# Sus scrofa PIGO, GPI ethanolamine phosphate transferase 3

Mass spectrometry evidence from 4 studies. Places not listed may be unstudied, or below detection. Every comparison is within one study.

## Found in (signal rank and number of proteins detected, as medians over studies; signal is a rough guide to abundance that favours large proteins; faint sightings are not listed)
anterior pituitary cells; rank 2500 of 6400 (1 study)
pancreas; rank 3900 of 6500 (2 studies, 3500 to 4400)
pancreatic ductal organoids; rank 4800 of 8300 (1 study)